Protein abundance in human HEK-293T cells 26 hours after HIV-2 pseudovirion transduction [1-405 of 810]

HEK-293T cells were exposed to HIV-2-based pseudovirions with polybrene and harvested at 26 hours. HIV-2 shares its genome layout with HIV-1 but is less pathogenic; pseudovirions model the early phase of infection without producing new infectious virus. Whole-cell lysates were analysed by gel-based LC-MS/MS.

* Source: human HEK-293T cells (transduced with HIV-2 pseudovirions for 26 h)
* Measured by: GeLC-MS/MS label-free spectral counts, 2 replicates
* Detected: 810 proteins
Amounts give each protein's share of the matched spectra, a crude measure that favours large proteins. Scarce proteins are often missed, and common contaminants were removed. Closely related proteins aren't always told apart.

Gene	Description	Abundance (%)	Found in
HSPD1	60 kDa heat shock protein, mitochondrial	4.3	2/2
ACTG1	Actin, cytoplasmic 2	4.1	2/2
FLNA	Filamin-A	3.1	2/2
VIM	Vimentin	2.4	2/2
HSPA1A/HSPA1B	Heat shock 70 kDa protein 1A	2.2	2/2
ENO1	Alpha-enolase	2.1	2/2
EEF2	Elongation factor 2	1.6	2/2
HSPA8	Heat shock cognate 71 kDa protein	1.5	2/2
HSPA5	Endoplasmic reticulum chaperone BiP	1.3	2/2
PLEC	Plectin	1.3	2/2
EEF1A1/EEF1A1P5	Elongation factor 1-alpha 1	1.3	2/2
FLNB	Filamin-B	1.2	2/2
PKM	Pyruvate kinase PKM	1.2	2/2
ALDOA	Fructose-bisphosphate aldolase A	1.1	2/2
TUBA1B	Tubulin alpha-1B chain	1.1	2/2
FASN	Fatty acid synthase	1	2/2
HSPA9	Stress-70 protein, mitochondrial	1	2/2
TUBB	Tubulin beta chain	0.98	2/2
CKB	Creatine kinase B-type	0.95	2/2
SPTAN1	Spectrin alpha chain, non-erythrocytic 1	0.93	2/2
HNRNPM	Heterogeneous nuclear ribonucleoprotein M	0.91	2/2
HNRNPA2B1	Heterogeneous nuclear ribonucleoproteins A2/B1	0.9	2/2
ATP5F1A	ATP synthase F(1) complex subunit alpha, mitochondrial	0.84	2/2
SPTBN1	Spectrin beta chain, non-erythrocytic 1	0.81	2/2
HSP90AB1	Heat shock protein HSP 90-beta	0.8	2/2
PDIA3	Protein disulfide-isomerase A3	0.78	2/2
H1-4	Histone H1.4	0.75	2/2
TLN1	Talin-1	0.71	2/2
H2AC12/H2AC11/H2AC18	Histone H2A type 1-H	0.7	2/2
ATP1A1	Sodium/potassium-transporting ATPase subunit alpha-1	0.67	2/2
MDH2	Malate dehydrogenase, mitochondrial	0.66	2/2
DYNC1H1	Cytoplasmic dynein 1 heavy chain 1	0.64	2/2
VCP	Transitional endoplasmic reticulum ATPase	0.61	2/2
GAPDH	Glyceraldehyde-3-phosphate dehydrogenase	0.6	2/2
UBA1	Ubiquitin-like modifier-activating enzyme 1	0.6	2/2
ATP5F1B	ATP synthase F(1) complex subunit beta, mitochondrial	0.6	2/2
SFPQ	Splicing factor, proline- and glutamine-rich	0.58	2/2
PHGDH	D-3-phosphoglycerate dehydrogenase	0.57	2/2
H2BC15	Histone H2B type 1-N	0.57	2/2
CCT3	T-complex protein 1 subunit gamma	0.55	2/2
PRKDC	DNA-dependent protein kinase catalytic subunit	0.51	2/2
HNRNPU	Heterogeneous nuclear ribonucleoprotein U	0.5	2/2
KHSRP	Far upstream element-binding protein 2	0.5	2/2
NONO	Non-POU domain-containing octamer-binding protein	0.47	2/2
YWHAZ	14-3-3 protein zeta/delta	0.45	2/2
HSP90AA1	Heat shock protein HSP 90-alpha	0.44	2/2
ACTN4	Alpha-actinin-4	0.43	2/2
HNRNPK	Heterogeneous nuclear ribonucleoprotein K	0.43	2/2
MYH9	Myosin-9	0.42	2/2
NPM1	Nucleophosmin	0.41	2/2
TKT	Transketolase	0.41	2/2
HSP90B1	Endoplasmin	0.38	2/2
NCL	Nucleolin	0.38	2/2
HNRNPC	Heterogeneous nuclear ribonucleoproteins C1/C2	0.38	2/2
PPIA	Peptidyl-prolyl cis-trans isomerase A	0.37	2/2
FLNC	Filamin-C	0.37	2/2
CCT8	T-complex protein 1 subunit theta	0.35	2/2
PDIA4	Protein disulfide-isomerase A4	0.34	2/2
AMOT	Angiomotin	0.34	2/2
EEF1G	Elongation factor 1-gamma	0.33	2/2
RPL4	Large ribosomal subunit protein uL4	0.32	2/2
HNRNPA1	Heterogeneous nuclear ribonucleoprotein A1	0.31	2/2
H4C1	Histone H4	0.31	2/2
LDHB	L-lactate dehydrogenase B chain	0.3	2/2
PLS3	Plastin-3	0.3	2/2
STIP1	Stress-induced-phosphoprotein 1	0.3	2/2
PARP1	Poly [ADP-ribose] polymerase 1	0.29	2/2
EZR	Ezrin	0.28	2/2
TPI1	Triosephosphate isomerase	0.28	2/2
PRDX1	Peroxiredoxin-1	0.28	2/2
CCT2	T-complex protein 1 subunit beta	0.27	2/2
EIF3A	Eukaryotic translation initiation factor 3 subunit A	0.27	2/2
RPL5	Large ribosomal subunit protein uL18	0.26	2/2
RPL24	Large ribosomal subunit protein eL24	0.26	2/2
MTHFD1	C-1-tetrahydrofolate synthase, cytoplasmic	0.26	2/2
YWHAE	14-3-3 protein epsilon	0.26	2/2
CCT5	T-complex protein 1 subunit epsilon	0.26	2/2
RPL6	Large ribosomal subunit protein eL6	0.26	2/2
VCL	Vinculin	0.26	2/2
GANAB	Neutral alpha-glucosidase AB	0.26	2/2
PGK1	Phosphoglycerate kinase 1	0.25	2/2
CLTC	Clathrin heavy chain 1	0.25	2/2
KPNB1	Importin subunit beta-1	0.25	2/2
TRIM28	Transcription intermediary factor 1-beta	0.25	2/2
XRCC6	X-ray repair cross-complementing protein 6	0.24	2/2
CCT4	T-complex protein 1 subunit delta	0.24	2/2
RRBP1	Ribosome-binding protein 1	0.24	2/2
DDX17	Probable ATP-dependent RNA helicase DDX17	0.23	2/2
EIF4A1	Eukaryotic initiation factor 4A-I	0.23	2/2
SLC1A5	Neutral amino acid transporter B(0)	0.22	2/2
CFL1	Cofilin-1	0.22	2/2
AK2	Adenylate kinase 2, mitochondrial	0.22	2/2
RPS5	Small ribosomal subunit protein uS7	0.22	2/2
CCT6A	T-complex protein 1 subunit zeta	0.21	2/2
HNRNPH1	Heterogeneous nuclear ribonucleoprotein H	0.21	2/2
RPL14	Large ribosomal subunit protein eL14	0.21	2/2
CANX	Calnexin	0.21	2/2
XRCC5	X-ray repair cross-complementing protein 5	0.2	2/2
PCBP1	Poly(rC)-binding protein 1	0.19	2/2
RPS8	Small ribosomal subunit protein eS8	0.19	2/2
PHB	Prohibitin	0.19	2/2
RPL13	Large ribosomal subunit protein eL13	0.19	2/2
RBMX	RNA-binding motif protein, X chromosome	0.18	2/2
RPS6	Small ribosomal subunit protein eS6	0.18	2/2
PGRMC1	Membrane-associated progesterone receptor component 1	0.18	2/2
RPS27A	Ubiquitin-ribosomal protein eS31 fusion protein	0.18	2/2
RAN	GTP-binding nuclear protein Ran	0.18	2/2
PTBP1	Polypyrimidine tract-binding protein 1	0.18	2/2
RPL3	Large ribosomal subunit protein uL3	0.18	2/2
RPSA	Small ribosomal subunit protein uS2	0.18	2/2
MATR3	Matrin-3	0.18	2/2
EEF1D	Elongation factor 1-delta	0.18	2/2
TUBB4B	Tubulin beta-4B chain	0.18	2/2
HNRNPL	Heterogeneous nuclear ribonucleoprotein L	0.17	2/2
P4HB	Protein disulfide-isomerase	0.17	2/2
YWHAQ	14-3-3 protein theta	0.17	2/2
H3C15	Histone H3.2	0.17	2/2
SYNCRIP	Heterogeneous nuclear ribonucleoprotein Q	0.17	2/2
PDIA6	Protein disulfide-isomerase A6	0.17	2/2
RPS12	Small ribosomal subunit protein eS12	0.17	2/2
HNRNPD	Heterogeneous nuclear ribonucleoprotein D0	0.16	2/2
RPL11	Large ribosomal subunit protein uL5	0.16	2/2
FUBP1	Far upstream element-binding protein 1	0.16	2/2
PFN1	Profilin-1	0.16	2/2
CCT7	T-complex protein 1 subunit eta	0.16	1/2
TPM4	Tropomyosin alpha-4 chain	0.16	2/2
DHX9	ATP-dependent RNA helicase A	0.16	2/2
RUVBL2	RuvB-like 2	0.16	2/2
RPL7A	Large ribosomal subunit protein eL8	0.16	2/2
RARS1	Arginine--tRNA ligase, cytoplasmic	0.16	2/2
CAD	Multifunctional protein CAD	0.16	2/2
MYH10	Myosin-10	0.15	2/2
SND1	Staphylococcal nuclease domain-containing protein 1	0.15	2/2
PABPC1	Polyadenylate-binding protein 1	0.15	2/2
PGAM1	Phosphoglycerate mutase 1	0.15	2/2
HNRNPDL	Heterogeneous nuclear ribonucleoprotein D-like	0.15	2/2
TCP1	T-complex protein 1 subunit alpha	0.15	2/2
IMPDH2	Inosine-5'-monophosphate dehydrogenase 2	0.14	2/2
SLC25A5	ADP/ATP translocase 2	0.14	2/2
PDCD6IP	Programmed cell death 6-interacting protein	0.14	2/2
SHMT2	Serine hydroxymethyltransferase, mitochondrial	0.14	2/2
TPR	Nucleoprotein TPR	0.14	2/2
RPL19	Large ribosomal subunit protein eL19	0.14	2/2
PDHA1	Pyruvate dehydrogenase E1 component subunit alpha, somatic form, mitochondrial	0.14	2/2
CTNNA1	Catenin alpha-1	0.14	2/2
YWHAB	14-3-3 protein beta/alpha	0.13	2/2
TFRC	Transferrin receptor protein 1	0.13	2/2
CDC37	Hsp90 co-chaperone Cdc37	0.13	2/2
VARS1	Valine--tRNA ligase	0.13	2/2
ATIC	Bifunctional purine biosynthesis protein ATIC	0.13	2/2
PDHB	Pyruvate dehydrogenase E1 component subunit beta, mitochondrial	0.13	2/2
PFAS	Phosphoribosylformylglycinamidine synthase	0.13	2/2
SRSF1	Serine/arginine-rich splicing factor 1	0.13	2/2
PAICS	Bifunctional phosphoribosylaminoimidazole carboxylase/phosphoribosylaminoimidazole succinocarboxamide synthetase	0.12	2/2
PA2G4	Proliferation-associated protein 2G4	0.12	2/2
EEF1B2	Elongation factor 1-beta	0.12	2/2
IGF2BP1	Insulin-like growth factor 2 mRNA-binding protein 1	0.12	2/2
RPS14	Small ribosomal subunit protein uS11	0.12	2/2
HMGB1	High mobility group protein B1	0.12	2/2
ACLY	ATP-citrate synthase	0.12	2/2
H1-2	Histone H1.2	0.12	2/2
YBX1	Y-box-binding protein 1	0.12	2/2
ILF3	Interleukin enhancer-binding factor 3	0.12	2/2
EIF4G1	Eukaryotic translation initiation factor 4 gamma 1	0.12	2/2
PSMD6	26S proteasome non-ATPase regulatory subunit 6	0.12	2/2
RPS3	Small ribosomal subunit protein uS3	0.12	2/2
RPS17	Small ribosomal subunit protein eS17	0.11	2/2
SF3B3	Splicing factor 3B subunit 3	0.11	2/2
RPS3A	Small ribosomal subunit protein eS1	0.11	2/2
EIF5A	Eukaryotic translation initiation factor 5A-1	0.11	2/2
CAPZA1	F-actin-capping protein subunit alpha-1	0.11	2/2
SF3A3	Splicing factor 3A subunit 3	0.11	2/2
TRAP1	Heat shock protein 75 kDa, mitochondrial	0.11	2/2
MIF	Macrophage migration inhibitory factor	0.11	2/2
AHCY	Adenosylhomocysteinase	0.11	2/2
IMMT	MICOS complex subunit MIC60	0.11	2/2
DDX3X	ATP-dependent RNA helicase DDX3X	0.11	2/2
EPRS1	Bifunctional glutamate/proline--tRNA ligase	0.11	1/2
HSPA4	Heat shock 70 kDa protein 4	0.11	1/2
PCNA	Proliferating cell nuclear antigen	0.11	2/2
RPS16	Small ribosomal subunit protein uS9	0.11	2/2
RPS20	Small ribosomal subunit protein uS10	0.1	2/2
CACYBP	Calcyclin-binding protein	0.1	2/2
FARSA	Phenylalanine--tRNA ligase alpha subunit	0.1	2/2
DDX21	Nucleolar RNA helicase 2	0.1	2/2
KTN1	Kinectin	0.1	2/2
CAND1	Cullin-associated NEDD8-dissociated protein 1	0.1	2/2
KRT18	Keratin, type I cytoskeletal 18	0.1	2/2
CAPRIN1	Caprin-1	0.1	2/2
RPL8	Large ribosomal subunit protein uL2	0.1	2/2
RPS2	Small ribosomal subunit protein uS5	0.1	2/2
PRKCSH	Glucosidase 2 subunit beta	0.1	2/2
HDLBP	Vigilin	0.1	2/2
ERP29	Endoplasmic reticulum resident protein 29	0.1	2/2
ANXA2	Annexin A2	0.1	2/2
RPS11	Small ribosomal subunit protein uS17	0.099	2/2
ACTR3	Actin-related protein 3	0.099	2/2
CSE1L	Exportin-2	0.098	1/2
ACO2	Aconitate hydratase, mitochondrial	0.098	2/2
RPN1	Dolichyl-diphosphooligosaccharide--protein glycosyltransferase subunit 1	0.097	2/2
ACTC1	Actin, alpha cardiac muscle 1	0.096	2/2
GPI	Glucose-6-phosphate isomerase	0.096	2/2
PARK7	Parkinson disease protein 7	0.096	2/2
MSN	Moesin	0.095	2/2
AARS1	Alanine--tRNA ligase, cytoplasmic	0.095	2/2
NME2	Nucleoside diphosphate kinase B	0.094	2/2
H2AZ1	Histone H2A.Z	0.094	2/2
KHDRBS1	KH domain-containing, RNA-binding, signal transduction-associated protein 1	0.093	2/2
DCTN1	Dynactin subunit 1	0.092	2/2
ERH	Enhancer of rudimentary homolog	0.092	2/2
ATP2A2	Sarcoplasmic/endoplasmic reticulum calcium ATPase 2	0.092	2/2
RBBP7	Histone-binding protein RBBP7	0.091	2/2
KIF5B	Kinesin-1 heavy chain	0.091	2/2
ETFB	Electron transfer flavoprotein subunit beta	0.091	2/2
RPL12	Large ribosomal subunit protein uL11	0.09	2/2
CALR	Calreticulin	0.09	1/2
ST13	Hsc70-interacting protein	0.089	2/2
PRDX6	Peroxiredoxin-6	0.089	2/2
MCM3	DNA replication licensing factor MCM3	0.088	2/2
ACAT1	Acetyl-CoA acetyltransferase, mitochondrial	0.088	2/2
MACF1	Microtubule-actin cross-linking factor 1, isoforms 1/2/3/4/5	0.088	2/2
RANBP1	Ran-specific GTPase-activating protein	0.087	2/2
DHX15	ATP-dependent RNA helicase DHX15	0.087	2/2
RANGAP1	Ran GTPase-activating protein 1	0.087	2/2
HNRNPR	Heterogeneous nuclear ribonucleoprotein R	0.086	2/2
APRT	Adenine phosphoribosyltransferase	0.086	2/2
PTGES3	Prostaglandin E synthase 3	0.085	2/2
SSBP1	Single-stranded DNA-binding protein, mitochondrial	0.085	2/2
EIF2S1	Eukaryotic translation initiation factor 2 subunit 1	0.085	2/2
PRMT5	Protein arginine N-methyltransferase 5	0.085	2/2
RHOA	Transforming protein RhoA	0.084	2/2
SF3B2	Splicing factor 3B subunit 2	0.083	2/2
UTRN	Utrophin	0.083	2/2
FKBP4	Peptidyl-prolyl cis-trans isomerase FKBP4	0.083	2/2
KPNA2	Importin subunit alpha-1	0.081	2/2
DLD	Dihydrolipoyl dehydrogenase, mitochondrial	0.081	2/2
CAPZB	F-actin-capping protein subunit beta	0.081	2/2
SRSF3	Serine/arginine-rich splicing factor 3	0.08	2/2
NUMA1	Nuclear mitotic apparatus protein 1	0.079	2/2
AIFM1	Apoptosis-inducing factor 1, mitochondrial	0.079	2/2
LRPPRC	Leucine-rich PPR motif-containing protein, mitochondrial	0.077	1/2
GCN1	Stalled ribosome sensor GCN1	0.077	2/2
LRRC59	Leucine-rich repeat-containing protein 59	0.076	2/2
RPS4X	Small ribosomal subunit protein eS4, X isoform	0.075	2/2
HNRNPA3	Heterogeneous nuclear ribonucleoprotein A3	0.075	2/2
RPL18A	Large ribosomal subunit protein eL20	0.075	2/2
LDHA	L-lactate dehydrogenase A chain	0.074	2/2
SF3A1	Splicing factor 3A subunit 1	0.074	2/2
SMC3	Structural maintenance of chromosomes protein 3	0.073	1/2
TUFM	Elongation factor Tu, mitochondrial	0.073	1/2
SFXN1	Sideroflexin-1	0.073	2/2
RACK1	Small ribosomal subunit protein RACK1	0.072	2/2
CALM1/CALM2/CALM3	Calmodulin-1	0.072	2/2
HNRNPA0	Heterogeneous nuclear ribonucleoprotein A0	0.072	2/2
IGF2R	Cation-independent mannose-6-phosphate receptor	0.071	2/2
PGD	6-phosphogluconate dehydrogenase, decarboxylating	0.071	2/2
CBX3	Chromobox protein homolog 3	0.07	2/2
RPL7	Large ribosomal subunit protein uL30	0.07	1/2
NDC1	Nucleoporin NDC1	0.07	2/2
MCM4	DNA replication licensing factor MCM4	0.07	2/2
HNRNPAB	Heterogeneous nuclear ribonucleoprotein A/B	0.069	2/2
RPL18	Large ribosomal subunit protein eL18	0.069	2/2
ATP6V1A	V-type proton ATPase catalytic subunit A	0.069	2/2
UBE2M	NEDD8-conjugating enzyme Ubc12	0.069	2/2
YWHAG	14-3-3 protein gamma	0.069	2/2
BSG	Basigin	0.068	2/2
GDI2	Rab GDP dissociation inhibitor beta	0.068	2/2
NAP1L1	Nucleosome assembly protein 1-like 1	0.068	2/2
UQCRC1	Cytochrome b-c1 complex subunit 1, mitochondrial	0.068	2/2
SUPT16H	FACT complex subunit SPT16	0.067	2/2
RPS25	Small ribosomal subunit protein eS25	0.067	2/2
RPL32	Large ribosomal subunit protein eL32	0.067	2/2
RBBP4	Histone-binding protein RBBP4	0.066	2/2
ANXA5	Annexin A5	0.066	2/2
DDX5	Probable ATP-dependent RNA helicase DDX5	0.066	2/2
KARS1	Lysine--tRNA ligase	0.066	2/2
RPL21	Large ribosomal subunit protein eL21	0.065	2/2
SRSF6	Serine/arginine-rich splicing factor 6	0.065	2/2
SOD1	Superoxide dismutase [Cu-Zn]	0.064	2/2
API5	Apoptosis inhibitor 5	0.064	2/2
RPL17	Large ribosomal subunit protein uL22	0.063	1/2
CPS1	Carbamoyl-phosphate synthase [ammonia], mitochondrial	0.063	2/2
ACTN1	Alpha-actinin-1	0.063	2/2
PCBP2	Poly(rC)-binding protein 2	0.063	2/2
SEC22B	Vesicle-trafficking protein SEC22b	0.062	2/2
CSDE1	Cold shock domain-containing protein E1	0.062	2/2
RPL28	Large ribosomal subunit protein eL28	0.062	2/2
RPS27	Small ribosomal subunit protein eS27	0.062	2/2
GARS1	Glycine--tRNA ligase	0.062	1/2
MYL6	Myosin light polypeptide 6	0.061	2/2
SMC1A	Structural maintenance of chromosomes protein 1A	0.061	2/2
LMNA	Prelamin-A/C	0.061	2/2
COX4I1	Cytochrome c oxidase subunit 4 isoform 1, mitochondrial	0.061	2/2
YARS1	Tyrosine--tRNA ligase, cytoplasmic	0.06	2/2
TOP1	DNA topoisomerase 1	0.059	2/2
STOML2	Stomatin-like protein 2, mitochondrial	0.059	2/2
PPP2R1A	Serine/threonine-protein phosphatase 2A 65 kDa regulatory subunit A alpha isoform	0.058	1/2
NASP	Nuclear autoantigenic sperm protein	0.058	2/2
HNRNPF	Heterogeneous nuclear ribonucleoprotein F	0.057	2/2
TALDO1	Transaldolase	0.057	1/2
PRDX3	Thioredoxin-dependent peroxide reductase, mitochondrial	0.056	2/2
GLO1	Lactoylglutathione lyase	0.056	2/2
GART	Trifunctional purine biosynthetic protein adenosine-3	0.056	2/2
NEFM	Neurofilament medium polypeptide	0.056	2/2
EMD	Emerin	0.056	2/2
VAPB	Vesicle-associated membrane protein-associated protein B/C	0.056	2/2
CLIC1	Chloride intracellular channel protein 1	0.055	2/2
PRDX2	Peroxiredoxin-2	0.055	2/2
SEPTIN7	Septin-7	0.054	2/2
FTSJ3	pre-rRNA 2'-O-ribose RNA methyltransferase FTSJ3	0.054	2/2
CBS	Cystathionine beta-synthase	0.054	2/2
RPLP0	Large ribosomal subunit protein uL10	0.053	1/2
CKAP4	Cytoskeleton-associated protein 4	0.053	1/2
MARS1	Methionine--tRNA ligase, cytoplasmic	0.053	1/2
LETM1	Mitochondrial proton/calcium exchanger protein	0.053	2/2
G3BP1	Ras GTPase-activating protein-binding protein 1	0.053	2/2
RPL13A	Large ribosomal subunit protein uL13	0.053	2/2
RPL10A	Large ribosomal subunit protein uL1	0.053	2/2
PRPF8	Pre-mRNA-processing-splicing factor 8	0.052	2/2
UBE2V2	Ubiquitin-conjugating enzyme E2 variant 2	0.052	2/2
ALDOC	Fructose-bisphosphate aldolase C	0.052	1/2
TARS1	Threonine--tRNA ligase 1, cytoplasmic	0.051	2/2
AMY1A/AMY1B/AMY1C	Alpha-amylase 1A	0.051	2/2
COPG1	Coatomer subunit gamma-1	0.051	2/2
CTNNB1	Catenin beta-1	0.051	2/2
FKBP10	Peptidyl-prolyl cis-trans isomerase FKBP10	0.051	2/2
UBE2V1	Ubiquitin-conjugating enzyme E2 variant 1	0.05	2/2
DLST	Dihydrolipoyllysine-residue succinyltransferase component of 2-oxoglutarate dehydrogenase complex, mitochondrial	0.05	1/2
SMC4	Structural maintenance of chromosomes protein 4	0.05	2/2
HSPE1	10 kDa heat shock protein, mitochondrial	0.049	2/2
HSD17B10	3-hydroxyacyl-CoA dehydrogenase type-2	0.048	1/2
GOT2	Aspartate aminotransferase, mitochondrial	0.048	2/2
EIF3C	Eukaryotic translation initiation factor 3 subunit C	0.048	2/2
PRDX4	Peroxiredoxin-4	0.048	2/2
SNRNP70	U1 small nuclear ribonucleoprotein 70 kDa	0.047	2/2
PSMD2	26S proteasome non-ATPase regulatory subunit 2	0.047	2/2
TPM3	Tropomyosin alpha-3 chain	0.047	2/2
ETFA	Electron transfer flavoprotein subunit alpha, mitochondrial	0.047	1/2
TAGLN2	Transgelin-2	0.047	1/2
HYOU1	Hypoxia up-regulated protein 1	0.046	2/2
IRS4	Insulin receptor substrate 4	0.046	2/2
PSMD4	26S proteasome non-ATPase regulatory subunit 4	0.046	2/2
RPS26	Small ribosomal subunit protein eS26	0.046	2/2
WARS1	Tryptophan--tRNA ligase, cytoplasmic	0.046	2/2
KRT8	Keratin, type II cytoskeletal 8	0.046	2/2
RPS9	Small ribosomal subunit protein uS4	0.046	2/2
LRP1	Prolow-density lipoprotein receptor-related protein 1	0.046	2/2
ECHS1	Enoyl-CoA hydratase, mitochondrial	0.045	1/2
RPS18	Small ribosomal subunit protein uS13	0.045	1/2
RPL27A	Large ribosomal subunit protein uL15	0.045	1/2
FEN1	Flap endonuclease 1	0.045	2/2
EPB41L2	Band 4.1-like protein 2	0.045	2/2
BOP1	Ribosome biogenesis protein BOP1	0.044	2/2
YWHAH	14-3-3 protein eta	0.044	2/2
RPL26	Large ribosomal subunit protein uL24	0.044	2/2
EFTUD2	116 kDa U5 small nuclear ribonucleoprotein component	0.043	1/2
PSME3	Proteasome activator complex subunit 3	0.043	2/2
ALDH9A1	4-trimethylaminobutyraldehyde dehydrogenase	0.043	2/2
GOT1	Aspartate aminotransferase, cytoplasmic	0.043	2/2
SLC3A2	Amino acid transporter heavy chain SLC3A2	0.043	2/2
ZC3HAV1	Zinc finger CCCH-type antiviral protein 1	0.043	2/2
NUP93	Nuclear pore complex protein Nup93	0.043	2/2
USP5	Ubiquitin carboxyl-terminal hydrolase 5	0.042	1/2
NDUFS1	NADH-ubiquinone oxidoreductase 75 kDa subunit, mitochondrial	0.042	1/2
RPL36	Large ribosomal subunit protein eL36	0.041	2/2
GSTP1	Glutathione S-transferase P	0.041	2/2
ADSL	Adenylosuccinate lyase	0.041	2/2
TIMM44	Mitochondrial import inner membrane translocase subunit TIM44	0.041	2/2
RPL31	Large ribosomal subunit protein eL31	0.041	2/2
HINT1	Adenosine 5'-monophosphoramidase HINT1	0.041	2/2
DSP	Desmoplakin	0.041	2/2
SLC25A6	ADP/ATP translocase 3	0.041	2/2
DDX39B	Spliceosome RNA helicase DDX39B	0.04	1/2
PHB2	Prohibitin-2	0.04	1/2
ALDH18A1	Delta-1-pyrroline-5-carboxylate synthase	0.04	1/2
SMC2	Structural maintenance of chromosomes protein 2	0.04	1/2
LARP1	La-related protein 1	0.039	2/2
ANP32B	Acidic leucine-rich nuclear phosphoprotein 32 family member B	0.039	2/2
RPL35	Large ribosomal subunit protein uL29	0.039	2/2
LUC7L2	Putative RNA-binding protein Luc7-like 2	0.039	2/2
ACAT2	Acetyl-CoA acetyltransferase, cytosolic	0.039	2/2
SNRPD3	Small nuclear ribonucleoprotein Sm D3	0.039	2/2
GLUD1	Glutamate dehydrogenase 1, mitochondrial	0.038	1/2
LMNB1	Lamin-B1	0.038	1/2
PSAT1	Phosphoserine aminotransferase	0.038	1/2
IQGAP1	Ras GTPase-activating-like protein IQGAP1	0.038	2/2
SEPTIN2	Septin-2	0.038	2/2
AIMP1	Aminoacyl tRNA synthase complex-interacting multifunctional protein 1	0.038	2/2
HMGB2	High mobility group protein B2	0.038	2/2
NACA	Nascent polypeptide-associated complex subunit alpha, muscle-specific form	0.038	2/2
TCERG1	Transcription elongation regulator 1	0.038	2/2
RPL29	Large ribosomal subunit protein eL29	0.038	2/2
PSMD1	26S proteasome non-ATPase regulatory subunit 1	0.038	2/2
LRRC47	Leucine-rich repeat-containing protein 47	0.037	1/2
RPS19	Small ribosomal subunit protein eS19	0.037	1/2
DBN1	Drebrin	0.037	1/2
PEBP1	Phosphatidylethanolamine-binding protein 1	0.037	1/2
RPS7	Small ribosomal subunit protein eS7	0.037	1/2
ADSS2	Adenylosuccinate synthetase isozyme 2	0.036	2/2
SNU13	NHP2-like protein 1	0.036	2/2
VAT1	Synaptic vesicle membrane protein VAT-1 homolog	0.036	2/2
UQCRC2	Cytochrome b-c1 complex subunit 2, mitochondrial	0.036	2/2
HNRNPUL2	Heterogeneous nuclear ribonucleoprotein U-like protein 2	0.036	2/2
CTTN	Src substrate cortactin	0.036	2/2
ECI1	Enoyl-CoA delta isomerase 1, mitochondrial	0.036	2/2

Alongside HSP60, actin and inducible HSP70, the upper ranks hold several very large proteins, among them filamin A and B, plectin, spectrins, talin-1 and cytoplasmic dynein heavy chain. Spectrum-based counting favours such long proteins, so their rank overstates their molar amount. Values are each protein's share of all spectra in the sample, not absolute amounts. The Na+/K+-ATPase alpha-1 subunit indicates that membrane proteins were recovered as well.